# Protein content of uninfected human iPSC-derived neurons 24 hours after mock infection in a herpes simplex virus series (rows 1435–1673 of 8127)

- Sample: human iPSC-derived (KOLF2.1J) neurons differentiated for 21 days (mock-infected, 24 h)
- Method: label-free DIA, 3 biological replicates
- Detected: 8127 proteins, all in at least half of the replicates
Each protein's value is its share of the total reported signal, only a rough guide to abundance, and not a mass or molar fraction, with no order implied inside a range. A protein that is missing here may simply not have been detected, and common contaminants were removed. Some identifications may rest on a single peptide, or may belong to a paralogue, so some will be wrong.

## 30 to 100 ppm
gene_name	description
AARSD1	Alanyl-tRNA editing protein Aarsd1
AASS	Alpha-aminoadipic semialdehyde synthase, mitochondrial
ABHD12	Lysophosphatidylserine lipase ABHD12
ABHD16A	Phosphatidylserine lipase ABHD16A
ABI2/ABI1	Abl interactor 2
ABR	Active breakpoint cluster region-related protein
ACP2	Lysosomal acid phosphatase
ACSL1	Long-chain-fatty-acid--CoA ligase 1
ACTR10	Actin-related protein 10
ACYP1	Acylphosphatase-1
ACYP2	Acylphosphatase-2
ADAR	Double-stranded RNA-specific adenosine deaminase
ADO	2-aminoethanethiol dioxygenase
AFDN	Afadin
AGPAT4	1-acyl-sn-glycerol-3-phosphate acyltransferase delta
AGPS	Alkyldihydroxyacetonephosphate synthase, peroxisomal
AIDA	Axin interactor, dorsalization-associated protein
ALDH1B1	Aldehyde dehydrogenase X, mitochondrial
ALDH9A1	4-trimethylaminobutyraldehyde dehydrogenase
ANP32E	Acidic leucine-rich nuclear phosphoprotein 32 family member E
AP3S1	AP-3 complex subunit sigma-1
ARHGEF7	Rho guanine nucleotide exchange factor 7
ARL2	ADP-ribosylation factor-like protein 2
ARMCX3	Armadillo repeat-containing X-linked protein 3
ARPC5L	Actin-related protein 2/3 complex subunit 5-like protein
ARRB1	Beta-arrestin-1
ATP1B2	Sodium/potassium-transporting ATPase subunit beta-2
ATP5MK	ATP synthase F(0) complex subunit k, mitochondrial
BASP1	Brain acid soluble protein 1
BCAT2	Branched-chain-amino-acid aminotransferase, mitochondrial
BCLAF1	Bcl-2-associated transcription factor 1
BPGM	Bisphosphoglycerate mutase
BUD31	Protein BUD31 homolog
CACNA2D1	Voltage-dependent calcium channel subunit alpha-2/delta-1
CAPRIN1	Caprin-1
CARS2	Probable cysteine--tRNA ligase, mitochondrial
CASTOR2	Cytosolic arginine sensor for mTORC1 subunit 2
CBS	Cystathionine beta-synthase
CCDC124	Coiled-coil domain-containing protein 124
CDS2	Phosphatidate cytidylyltransferase 2
CELF1	CUGBP Elav-like family member 1
CES1	Liver carboxylesterase 1
CHD2	Chromodomain-helicase-DNA-binding protein 2
CHD4	Chromodomain-helicase-DNA-binding protein 4
CHMP1A	Charged multivesicular body protein 1a
CHMP2A	Charged multivesicular body protein 2a
CLPTM1	Putative lipid scramblase CLPTM1
CPSF7	Cleavage and polyadenylation specificity factor subunit 7
CYB5B	Cytochrome b5 type B
DAAM1	Disheveled-associated activator of morphogenesis 1
DARS2	Aspartate--tRNA ligase, mitochondrial
DDX18	ATP-dependent RNA helicase DDX18
DHX30	ATP-dependent RNA helicase DHX30
DIP2B	Disco-interacting protein 2 homolog B
DIP2C	Disco-interacting protein 2 homolog C
DKC1	H/ACA ribonucleoprotein complex subunit DKC1
DNAJA3	DnaJ homolog subfamily A member 3, mitochondrial
DNAJB1	DnaJ homolog subfamily B member 1
DOLPP1	Dolichyldiphosphatase 1
ECI1	Enoyl-CoA delta isomerase 1, mitochondrial
EDC4	Enhancer of mRNA-decapping protein 4
EIF2B5	Translation initiation factor eIF2B subunit epsilon
EIF3G	Eukaryotic translation initiation factor 3 subunit G
EIF3I	Eukaryotic translation initiation factor 3 subunit I
EIF3M	Eukaryotic translation initiation factor 3 subunit M
EIF5B	Eukaryotic translation initiation factor 5B
EMC1	ER membrane protein complex subunit 1
ENAH	Protein enabled homolog
EPM2AIP1	EPM2A-interacting protein 1
ESYT1	Extended synaptotagmin-1
EXOC2	Exocyst complex component 2
EXOC3	Exocyst complex component 3
FARP1	FERM, ARHGEF and pleckstrin domain-containing protein 1
FGD4	FYVE, RhoGEF and PH domain-containing protein 4
FGF13	Fibroblast growth factor 13
FKBP2	Peptidyl-prolyl cis-trans isomerase FKBP2
FLOT2	Flotillin-2
FRK	Tyrosine-protein kinase FRK
GABARAP/GABARAPL2/GABARAPL1	Gamma-aminobutyric acid receptor-associated protein
GAMT	Guanidinoacetate N-methyltransferase
GCN1	Stalled ribosome sensor GCN1
GFUS	GDP-L-fucose synthase
GGCT	Gamma-glutamylcyclotransferase
GLB1	Beta-galactosidase
GPAA1	GPI-anchor transamidase component GPAA1
GPD1L	Glycerol-3-phosphate dehydrogenase 1-like protein
GRIPAP1	GRIP1-associated protein 1
GSDME	Gasdermin-E
GSTA4	Glutathione S-transferase A4
HECTD4	Probable E3 ubiquitin-protein ligase HECTD4
HMGA2	High mobility group protein HMGI-C
HPCAL1	Hippocalcin-like protein 1
HSPA4L	Heat shock 70 kDa protein 4L
IDI1	Isopentenyl-diphosphate Delta-isomerase 1
IER3IP1	Immediate early response 3-interacting protein 1
IFT27	Intraflagellar transport protein 27 homolog
ILVBL	2-hydroxyacyl-CoA lyase 2
INPP4A	Inositol polyphosphate-4-phosphatase type I A
ISLR2	Immunoglobulin superfamily containing leucine-rich repeat protein 2
IST1	IST1 homolog
KATNAL1	Katanin p60 ATPase-containing subunit A-like 1
KCTD16/KCTD12	BTB/POZ domain-containing protein KCTD16
KHSRP	Far upstream element-binding protein 2
KIF21B	Kinesin-like protein KIF21B
KIF3A	Kinesin-like protein KIF3A
KYAT3	Kynurenine--oxoglutarate transaminase 3
LAP3	Cytosol aminopeptidase
LGALS3BP	Galectin-3-binding protein
LRP1	Prolow-density lipoprotein receptor-related protein 1
LRRC4B	Leucine-rich repeat-containing protein 4B
LSM8	U6 snRNA-associated Sm-like protein LSm8
LTA4H	Leukotriene A-4 hydrolase
LUC7L	Putative RNA-binding protein Luc7-like 1
MACF1	Microtubule-actin cross-linking factor 1, isoforms 1/2/3/4/5
MAGED2	Melanoma-associated antigen D2
MAIP1	m-AAA protease-interacting protein 1, mitochondrial
MAN2C1	Alpha-mannosidase 2C1
MARK1	Serine/threonine-protein kinase MARK1
MAT2A	S-adenosylmethionine synthase isoform type-2
ME1	NADP-dependent malic enzyme
MINDY3	Ubiquitin carboxyl-terminal hydrolase MINDY-3
MPC2	Mitochondrial pyruvate carrier 2
MPP2	MAGUK p55 subfamily member 2
MPST	3-mercaptopyruvate sulfurtransferase
MRPL58	Large ribosomal subunit protein mL62
MRPS28	Small ribosomal subunit protein bS1m
MSH2	DNA mismatch repair protein Msh2
MSI1	RNA-binding protein Musashi homolog 1
MTHFD1L	Monofunctional C1-tetrahydrofolate synthase, mitochondrial
MYL6	Myosin light polypeptide 6
NASP	Nuclear autoantigenic sperm protein
NBEA	Neurobeachin
NCOA5	Nuclear receptor coactivator 5
NDUFB4	NADH dehydrogenase [ubiquinone] 1 beta subcomplex subunit 4
NIF3L1	NIF3-like protein 1
NOMO3/NOMO2/NOMO1	BOS complex subunit NOMO3
NOVA2	RNA-binding protein Nova-2
NPLOC4	Nuclear protein localization protein 4 homolog
NRXN2	Neurexin-2
NUCKS1	Nuclear ubiquitous casein and cyclin-dependent kinase substrate 1
NUDT16L1	Tudor-interacting repair regulator protein
NUP93	Nuclear pore complex protein Nup93
OSBP	Oxysterol-binding protein 1
OSTC	Oligosaccharyltransferase complex subunit OSTC
PACSIN2	Protein kinase C and casein kinase substrate in neurons protein 2
PCBP4	Poly(rC)-binding protein 4
PCCB	Propionyl-CoA carboxylase beta chain, mitochondrial
PCK2	Phosphoenolpyruvate carboxykinase [GTP], mitochondrial
PCYT2	Ethanolamine-phosphate cytidylyltransferase
PDCD6	Programmed cell death protein 6
PDXK	Pyridoxal kinase
PGAM5	Serine/threonine-protein phosphatase PGAM5, mitochondrial
PITPNA	Phosphatidylinositol transfer protein alpha isoform
PITPNC1	Cytoplasmic phosphatidylinositol transfer protein 1
PLCB1	1-phosphatidylinositol 4,5-bisphosphate phosphodiesterase beta-1
PLEC	Plectin
PLPBP	Pyridoxal phosphate homeostasis protein
PMPCA	Mitochondrial-processing peptidase subunit alpha
PPM1A/PPM1B	Protein phosphatase 1A
PPM1B	Protein phosphatase 1B
PPM1E	Protein phosphatase 1E
PPP1R18	Phostensin
PPP2R5C	Serine/threonine-protein phosphatase 2A 56 kDa regulatory subunit gamma isoform
PREPL	Prolyl endopeptidase-like
PRKCB	Protein kinase C beta type
PRKCI	Protein kinase C iota type
PRPF6	Pre-mRNA-processing factor 6
PTBP1	Polypyrimidine tract-binding protein 1
PTDSS1	Phosphatidylserine synthase 1
PTGES2	Prostaglandin E synthase 2
PTP4A2	Protein tyrosine phosphatase type IVA 2
RAB12	Ras-related protein Rab-12
RAB35	Ras-related protein Rab-35
RALYL	RNA-binding Raly-like protein
RANBP6	Ran-binding protein 6
RBFOX2	RNA binding protein fox-1 homolog 2
RBM25	RNA-binding protein 25
RCC1	Regulator of chromosome condensation
RCC2	Protein RCC2
RDX	Radixin
REEP2	Receptor expression-enhancing protein 2
RET	Proto-oncogene tyrosine-protein kinase receptor Ret
RHBDD2	Rhomboid domain-containing protein 2
RNMT	mRNA cap guanine-N(7) methyltransferase
ROGDI	Protein rogdi homolog
RPL36AL/RPL36A	Ribosomal protein eL42-like
RPL39P5/RPL39	Putative ribosomal protein eL39-like 5
RTRAF	RNA transcription, translation and transport factor protein
SCAF8	SR-related and CTD-associated factor 8
SCP2	Sterol carrier protein 2
SEC24A	Protein transport protein Sec24A
SH3GL1/SH3GL2	Endophilin-A2
SH3PXD2B	SH3 and PX domain-containing protein 2B
SHOC2	Leucine-rich repeat protein SHOC-2
SIRT2	NAD-dependent protein deacetylase sirtuin-2
SMU1	WD40 repeat-containing protein SMU1
SNRPF	Small nuclear ribonucleoprotein F
SPCS3	Signal peptidase complex subunit 3
STK39	STE20/SPS1-related proline-alanine-rich protein kinase
STMN2	Stathmin-2
TBC1D10B	TBC1 domain family member 10B
TBCA	Tubulin-specific chaperone A
TBCD	Tubulin-specific chaperone D
TCAF1	TRPM8 channel-associated factor 1
TFCP2/UBP1	Alpha-globin transcription factor CP2
TFRC	Transferrin receptor protein 1
THYN1	Thymocyte nuclear protein 1
TM7SF2	Delta(14)-sterol reductase TM7SF2
TMSB10	Thymosin beta-10
TMX4	Thioredoxin-related transmembrane protein 4
TNKS1BP1	182 kDa tankyrase-1-binding protein
TP53I11	Tumor protein p53-inducible protein 11
TPD52L2	Tumor protein D54
TPM4	Tropomyosin alpha-4 chain
TPP2	Tripeptidyl-peptidase 2
TPPP	Tubulin polymerization-promoting protein
TRIM23	E3 ubiquitin-protein ligase TRIM23
TSFM	Elongation factor Ts, mitochondrial
TSG101	Tumor susceptibility gene 101 protein
TSN	Translin
TTLL12	Tubulin--tyrosine ligase-like protein 12
UBA3	NEDD8-activating enzyme E1 catalytic subunit
UBAP2L	Ubiquitin-associated protein 2-like
UBASH3B	Ubiquitin-associated and SH3 domain-containing protein B
UBE2E2	Ubiquitin-conjugating enzyme E2 E2
UBE2Q1	Ubiquitin-conjugating enzyme E2 Q1
UBE3A	Ubiquitin-protein ligase E3A
UBR4	E3 ubiquitin-protein ligase UBR4
UFM1	Ubiquitin-fold modifier 1
UMPS	Uridine 5'-monophosphate synthase
UQCRQ	Cytochrome b-c1 complex subunit 8
USP10	Ubiquitin carboxyl-terminal hydrolase 10
USP24	Ubiquitin carboxyl-terminal hydrolase 24
XPO5	Exportin-5
XPO7	Exportin-7
ZCCHC3	Zinc finger CCHC domain-containing protein 3
ZMPSTE24	CAAX prenyl protease 1 homolog
ZNF207	BUB3-interacting and GLEBS motif-containing protein ZNF207
ZNF512	Zinc finger protein 512